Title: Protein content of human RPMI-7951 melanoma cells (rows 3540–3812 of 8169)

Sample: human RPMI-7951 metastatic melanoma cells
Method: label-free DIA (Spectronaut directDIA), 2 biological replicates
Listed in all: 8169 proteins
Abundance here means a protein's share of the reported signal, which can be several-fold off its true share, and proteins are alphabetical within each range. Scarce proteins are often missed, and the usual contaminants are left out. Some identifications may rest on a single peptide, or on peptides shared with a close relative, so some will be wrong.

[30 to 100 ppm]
Ankyrin repeat and SOCS box protein 9 (ASB9)
CDKN2A-interacting protein (CDKN2AIP)
Chloride intracellular channel protein 2 (CLIC2)
CCR4-NOT transcription complex subunit 9 (CNOT9)
cTAGE family member 8 (CTAGE8/CTAGE4)
E3 ubiquitin-protein ligase DTX3L (DTX3L)
Endoplasmic reticulum membrane protein complex subunit 7 (EMC7)
GH3 domain-containing protein (GHDC)
Eukaryotic peptide chain release factor GTP-binding subunit ERF3B (GSPT2)
Uncharacterized protein KIAA2013 (KIAA2013)
Mortality factor 4-like protein 1 (MORF4L1)
5'(3')-deoxyribonucleotidase, cytosolic type (NT5C)
Propionyl-CoA carboxylase beta chain, mitochondrial (PCCB)
Mismatch repair endonuclease PMS2 (PMS2)
DNA polymerase delta subunit 3 (POLD3)
Serine/threonine-protein phosphatase 6 regulatory subunit 1 (PPP6R1)
Phosphatidylserine synthase 1 (PTDSS1)
Retrotransposon Gag-like protein 8C (RTL8C)
Choline transporter-like protein 1 (SLC44A1)
Tubulin-specific chaperone C (TBCC)
Torsin-1A-interacting protein 2 (TOR1AIP2)
E3 ubiquitin-protein ligase TRIM21 (TRIM21)

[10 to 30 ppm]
Agrin (AGRN)
Protein ELYS (AHCTF1)
Aryl hydrocarbon receptor (AHR)
A-kinase anchor protein 12 (AKAP12)
RAC-alpha serine/threonine-protein kinase (AKT1)
Delta-aminolevulinic acid dehydratase (ALAD)
CD166 antigen (ALCAM)
Ankyrin-2 (ANK2)
Anoctamin-6 (ANO6)
Gamma-secretase subunit APH-1A (APH1A)
MICOS complex subunit MIC27 (APOOL)
Rho guanine nucleotide exchange factor 40 (ARHGEF40)
Armadillo repeat-containing protein 6 (ARMC6)
Armadillo repeat-containing protein 8 (ARMC8)
Armadillo repeat-containing X-linked protein 3 (ARMCX3)
Activating signal cointegrator 1 complex subunit 1 (ASCC1)
Tether containing UBX domain for GLUT4 (ASPSCR1)
Cyclic AMP-dependent transcription factor ATF-1 (ATF1)
Autophagy-related protein 16-1 (ATG16L1)
Autophagy protein 5 (ATG5)
Atlastin-2 (ATL2)
Serine-protein kinase ATM (ATM)
Ataxin-3 (ATXN3)
BPTF-associated chromatin complex component 1 (BACC1)
Bcl-2 homologous antagonist/killer (BAK1)
D-beta-hydroxybutyrate dehydrogenase, mitochondrial (BDH1)
Polycomb complex protein BMI-1 (BMI1)
Vesicle transport protein SEC20 (BNIP1)
3'(2'),5'-bisphosphate nucleotidase 1 (BPNT1)
BRO1 domain-containing protein BROX (BROX)
Bone marrow stromal antigen 2 (BST2)
TATA-binding protein-associated factor 172 (BTAF1)
Coiled-coil and C2 domain-containing protein 1A (CC2D1A)
Coiled-coil domain-containing protein 86 (CCDC86)
Coiled-coil domain-containing protein 93 (CCDC93)
Cyclin-H (CCNH)
Vacuolar fusion protein CCZ1 homolog B (CCZ1B/CCZ1)
CD9 antigen (CD9)
Cell division cycle protein 23 homolog (CDC23)
Anaphase-promoting complex subunit CDC26 (CDC26)
Serine/threonine-protein kinase MRCK alpha (CDC42BPA)
Serine/threonine-protein kinase MRCK beta (CDC42BPB)
Cadherin-2 (CDH2)
Tumor suppressor ARF (CDKN2A)
CDKN2AIP N-terminal-like protein (CDKN2AIPNL)
Ceramide synthase 2 (CERS2)
MICOS complex subunit MIC25 (CHCHD6)
Charged multivesicular body protein 3 (CHMP3)
Charged multivesicular body protein 6 (CHMP6)
Charged multivesicular body protein 7 (CHMP7)
Protein Churchill (CHURC1)
Protein capicua homolog (CIC)
Cytochrome c oxidase assembly factor 7 (COA7)
Conserved oligomeric Golgi complex subunit 1 (COG1)
CTTNBP2 N-terminal-like protein (CTTNBP2NL)
Cullin-4A (CUL4A)
Dystroglycan 1 (DAG1)
DDB1- and CUL4-associated factor 1 (DCAF1)
Probable ATP-dependent RNA helicase DDX20 (DDX20)
ATP-dependent RNA helicase DDX24 (DDX24)
Probable ATP-dependent RNA helicase DDX49 (DDX49)
Peroxisomal 2,4-dienoyl-CoA reductase [(3E)-enoyl-CoA-producing] (DECR2)
ATP-dependent RNA helicase DHX29 (DHX29)
DIS3-like exonuclease 2 (DIS3L2)
Deoxyhypusine hydroxylase (DOHH)
Dual specificity protein phosphatase 3 (DUSP3)
EH domain-binding protein 1 (EHBP1)
Etoposide-induced protein 2.4 homolog (EI24)
Engulfment and cell motility protein 2 (ELMO2)
Elongin-A (ELOA)
ER membrane protein complex subunit 10 (EMC10)
Epidermal growth factor receptor kinase substrate 8 (EPS8)
Receptor tyrosine-protein kinase erbB-2 (ERBB2)
DNA excision repair protein ERCC-1 (ERCC1)
Electron transfer flavoprotein-ubiquinone oxidoreductase, mitochondrial (ETFDH)
Exocyst complex component 1 (EXOC1)
Exocyst complex component 7 (EXOC7)
Extracellular serine/threonine protein kinase FAM20C (FAM20C)
Protein farnesyltransferase subunit beta (FNTB)
Fos-related antigen 1 (FOSL1)
Glutamyl-tRNA(Gln) amidotransferase subunit B, mitochondrial (GATB)
Glycerol kinase (GK)
Alpha-galactosidase A (GLA)
Glycolipid transfer protein (GLTP)
Glucocorticoid modulatory element-binding protein 1 (GMEB1)
GMP reductase 1 (GMPR)
Golgin subfamily A member 5 (GOLGA5)
Golgi phosphoprotein 3 (GOLPH3)
EKC/KEOPS complex subunit GON7 (GON7)
Golgi SNAP receptor complex member 1 (GOSR1)
G patch domain-containing protein 4 (GPATCH4)
Progranulin (GRN)
Glutathione S-transferase Mu 2 (GSTM2)
Glutathione S-transferase theta-2 (GSTT2/GSTT2B)
General transcription factor 3C polypeptide 1 (GTF3C1)
General transcription factor 3C polypeptide 3 (GTF3C3)
GTP-binding protein 10 (GTPBP10)
2-hydroxyacyl-CoA lyase 1 (HACL1)
Hydroxyacylglutathione hydrolase, mitochondrial (HAGH)
Protein HEXIM1 (HEXIM1)
Protein HGH1 homolog (HGH1)
HIRA-interacting protein 3 (HIRIP3)
Immediate early response 3-interacting protein 1 (IER3IP1)
Interferon-induced protein with tetratricopeptide repeats 3 (IFIT3)
Intraflagellar transport protein 25 homolog (IFT25)
Intraflagellar transport protein 27 homolog (IFT27)
NF-kappa-B essential modulator (IKBKG)
Inositol polyphosphate 1-phosphatase (INPP1)
Phosphatidylinositol 3,4,5-trisphosphate 5-phosphatase 2 (INPPL1)
Integrator complex subunit 1 (INTS1)
Kinesin-like protein KIF1B (KIF1B)
Kinesin-like protein KIF2C (KIF2C)
Kinesin-like protein KIFC1 (KIFC1)
DNA/RNA-binding protein KIN17 (KIN)
Protein KTI12 homolog (KTI12)
Protein LLP homolog (LLPH)
Lysyl oxidase homolog 2 (LOXL2)
Leucine-rich repeat-containing protein 15 (LRRC15)
LYR motif-containing protein 4 (LYRM4)
Complex III assembly factor LYRM7 (LYRM7)
Endoplasmic reticulum mannosyl-oligosaccharide 1,2-alpha-mannosidase (MAN1B1)
Mitogen-activated protein kinase kinase kinase 20 (MAP3K20)
Mediator of RNA polymerase II transcription subunit 1 (MED1)
Mediator of RNA polymerase II transcription subunit 15 (MED15)
Myocyte-specific enhancer factor 2D (MEF2D)
Mitofusin-1 (MFN1)
MICAL-like protein 1 (MICALL1)
Migration and invasion enhancer 1 (MIEN1)
Mesoderm induction early response protein 1 (MIER1)
E3 ubiquitin-protein ligase makorin-2 (MKRN2)
CDK-activating kinase assembly factor MAT1 (MNAT1)
Adenylyltransferase and sulfurtransferase MOCS3 (MOCS3)
rRNA methyltransferase 1, mitochondrial (MRM1)
Large ribosomal subunit protein uL30m (MRPL30)
Methionine-R-sulfoxide reductase B3 (MSRB3)
Protein misato homolog 1 (MSTO1)
NADH-ubiquinone oxidoreductase chain 5 (MT-ND5)
Metaxin-3 (MTX3)
Interferon-induced GTP-binding protein Mx2 (MX2)
Unconventional myosin-IXb (MYO9B)
N-alpha-acetyltransferase 20 (NAA20)
NGFI-A-binding protein 2 (NAB2)
Asparaginyl-tRNA synthetase (NARS2)
Neuron navigator 1 (NAV1)
Cytoplasmic protein NCK2 (NCK2)
Nuclear receptor coactivator 1 (NCOA1)
Complex I intermediate-associated protein 30, mitochondrial (NDUFAF1)
Serine/threonine-protein kinase Nek7 (NEK7)
Peptide-N(4)-(N-acetyl-beta-glucosaminyl)asparagine amidase (NGLY1)
NF-kappa-B-repressing factor (NKRF)
Nucleoside diphosphate kinase 3 (NME3)
Nurim (NRM)
Non-structural maintenance of chromosomes element 3 homolog (NSMCE3)
U8 snoRNA-decapping enzyme (NUDT16)
Nucleoredoxin (NXN)
Oxysterol-binding protein-related protein 9 (OSBPL9)
Deubiquitinase OTUD6B (OTUD6B)
Proteasomal ATPase-associated factor 1 (PAAF1)
P antigen family member 5 (PAGE5)
4'-phosphopantetheine phosphatase (PANK4)
mRNA (2'-O-methyladenosine-N(6)-)-methyltransferase (PCIF1)
Protein RRP5 homolog (PDCD11)
Peptide deformylase, mitochondrial (PDF)
[Pyruvate dehydrogenase (acetyl-transferring)] kinase isozyme 1, mitochondrial (PDK1)
Chronophin (PDXP)
Lysine-specific demethylase PHF2 (PHF2)
Phosphatidylinositol 4-kinase type 2-alpha (PI4K2A)
PIH1 domain-containing protein 1 (PIH1D1)
Phosphatidylinositol 3-kinase catalytic subunit type 3 (PIK3C3)
Phosphatidylinositol 3-kinase regulatory subunit alpha (PIK3R1)
Probable thioesterase PNKD (PNKD)
Ribonucleases P/MRP protein subunit POP1 (POP1)
Serine/threonine-protein phosphatase 4 regulatory subunit 1 (PPP4R1)
Protein regulator of cytokinesis 1 (PRC1)
DNA primase large subunit (PRIM2)
5'-AMP-activated protein kinase catalytic subunit alpha-1 (PRKAA1)
Serine/threonine-protein kinase D2 (PRKD2)
Phosphoribosyl pyrophosphate synthase-associated protein 1 (PRPSAP1)
N-acetyltaurine hydrolase (PTER)
Prostaglandin E synthase 2 (PTGES2)
Pumilio homolog 2 (PUM2)
Apoptosis-associated speck-like protein containing a CARD (PYCARD)
Ras-related protein Rab-27A (RAB27A)
Ras-related protein Rab-34 (RAB34)
Ras-related protein Rab-6C (RAB6C)
RAF proto-oncogene serine/threonine-protein kinase (RAF1)
Ras-related protein Rap-2a (RAP2A)
Putative RNA-binding protein 15B (RBM15B)
RNA-binding protein 5 (RBM5)
RNA-binding protein 7 (RBM7)
RNA binding motif protein, X-linked-like-1 (RBMXL1)
RNA exonuclease 4 (REXO4)
Rhomboid domain-containing protein 2 (RHBDD2)
Ribonuclease H2 subunit C (RNASEH2C)
Ribosomal protein uL30-like (RPL7L1)
Replication termination factor 2 (RTF2)
NAD(P)H oxidoreductase RTN4IP1, mitochondrial (RTN4IP1)
Histone deacetylase complex subunit SAP130 (SAP130)
NAD(+) hydrolase SARM1 (SARM1)
Secretory carrier-associated membrane protein 1 (SCAMP1)
Retinoid-inducible serine carboxypeptidase (SCPEP1)
Syntenin-1 (SDCBP)
Leukocyte elastase inhibitor (SERPINB1)
Actin-histidine N-methyltransferase (SETD3)
SLAIN motif-containing protein 2 (SLAIN2)
Acetyl-coenzyme A transporter 1 (SLC33A1)
Solute carrier family 35 member E1 (SLC35E1)
Zinc transporter SLC39A7 (SLC39A7)
Structural maintenance of chromosomes protein 6 (SMC6)
Essential MCU regulator, mitochondrial (SMDT1)
Sphingomyelin phosphodiesterase (SMPD1)
snRNA-activating protein complex subunit 4 (SNAPC4)
Sulfiredoxin-1 (SRXN1)
STAM-binding protein (STAMBP)
STARD3 N-terminal-like protein (STARD3NL)
Syntaxin-16 (STX16)
Transcriptional enhancer factor TEF-1 (TEAD1)
Teneurin-1 (TENM1)
Testis-expressed protein 264 (TEX264)
Mitochondrial import inner membrane translocase subunit Tim21 (TIMM21)
Mitochondrial import inner membrane translocase subunit Tim23 (TIMM23)
Mitochondrial import inner membrane translocase subunit Tim8 B (TIMM8B)
Bax inhibitor 1 (TMBIM6)
Transmembrane protein 106B (TMEM106B)
Transmembrane protein 179B (TMEM179B)
Transmembrane protein 245 (TMEM245)
TATA element modulatory factor (TMF1)
Target of Myb1 membrane trafficking protein (TOM1)
Trafficking protein particle complex subunit 4 (TRAPPC4)
Tripartite motif-containing protein 16 (TRIM16)
tRNA (guanine(27)-N(2))-dimethyltransferase (TRMT1L)
tRNA (guanine(37)-N(1))-methyltransferase (TRMT5)
Thiosulfate sulfurtransferase (TST)
Thioredoxin domain-containing protein 9 (TXNDC9)
Regulator of nonsense transcripts 2 (UPF2)
Ubiquitin carboxyl-terminal hydrolase 19 (USP19)
Vacuolar protein sorting-associated protein 11 homolog (VPS11)
Vacuolar protein sorting-associated protein 37B (VPS37B)
Serine/threonine-protein kinase VRK1 (VRK1)
tRNA (guanine-N(7)-)-methyltransferase non-catalytic subunit WDR4 (WDR4)
WD repeat-containing protein 46 (WDR46)
WASP homolog-associated protein with actin, membranes and microtubules (WHAMM)
WD repeat domain phosphoinositide-interacting protein 2 (WIPI2)
Serine/threonine-protein kinase WNK1 (WNK1)
Protein Wnt-5a (WNT5A)
WW domain-containing transcription regulator protein 1 (WWTR1)
DNA repair protein XRCC4 (XRCC4)
Tyrosine--tRNA ligase, mitochondrial (YARS2)
Protein YIF1B (YIF1B)
Zinc finger CCHC domain-containing protein 3 (ZCCHC3)
Zinc finger E-box-binding homeobox 1 (ZEB1)